# Ankrd63 Ankyrin repeat domain-containing protein 63, Mus musculus [A2ARS0]

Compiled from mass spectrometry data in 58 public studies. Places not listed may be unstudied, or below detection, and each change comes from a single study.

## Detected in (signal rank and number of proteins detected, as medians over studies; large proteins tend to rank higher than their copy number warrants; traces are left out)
* striatum — no. 870 of 4900 (10 studies, middle half 730 to 1600)
* nucleus accumbens — no. 970 of 1900 (3 studies, 640 to 1900)
* olfactory bulb — no. 2100 of 5200 (2 studies, 1300 to 2900)
* frontal cortex — no. 2400 of 5400 (2 studies, 2200 to 2700)
* brain — no. 2800 of 5900 (24 studies, middle half 2500 to 3500)
* hippocampus — no. 3200 of 6500 (9 studies, middle half 3100 to 4200)
* cortex — no. 3100 of 5400 (2 studies, 2500 to 3600)
* cerebral cortex — no. 3400 of 6700 (6 studies, 2500 to 4700)
* primary neurons — no. 5400 of 9200 (1 study)
* cortical neurons — no. 5300 of 8600 (1 study)

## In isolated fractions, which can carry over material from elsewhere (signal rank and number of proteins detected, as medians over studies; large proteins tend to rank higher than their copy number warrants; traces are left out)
* striatum, synaptic membranes — no. 690 of 3000 (1 study)
* striatum, synaptosomes — no. 1600 of 7800 (1 study)

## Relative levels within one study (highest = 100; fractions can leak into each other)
* brain 100, liver 26, kidney 22
* striatum 100, frontal cortex 72, olfactory bulb 60, septum 37, down to hippocampus 27

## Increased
* brain of C57BL/6J mice; 4 weeks vs 1 week of age: 4.4-fold (n=9)

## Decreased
* striatum of mice; R6/2 vs non-carrier, both with astrocyte-targeted ZFP: 5.7-fold (n=3)

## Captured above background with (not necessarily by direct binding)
* biotinylated proteins captured from hippocampal CA1 of mice; PSD95-TurboID in stratum oriens vs control TurboID: 2.8-fold (n=4)
* biotinylated proteins captured from hippocampal CA1 of mice; PSD95-TurboID in stratum radiatum vs control TurboID: 3.9-fold (n=4)

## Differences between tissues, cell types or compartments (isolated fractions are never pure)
* Mus musculus; isolated brain endothelial cells vs full brain tissue: quantified only in Full brain (n=4)
* Mus musculus; kidney vs brain: 4.6-fold lower (n=2)
* Mus musculus; liver vs brain: 3.8-fold lower (n=2)

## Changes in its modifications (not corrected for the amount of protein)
* S193 phosphorylation (A2ARS0): cortex of 4-6 week-old mice; TrkC D240A;D242A knock-in vs wild type: 1.5-fold lower (n=4)
* S203 phosphorylation (A2ARS0): quiescent primary lung fibroblasts from mice, grown to confluence in culture; 450 mOsm/l medium vs 350 mOsm/l control, both at 37 °C: 1.6-fold higher (n=2)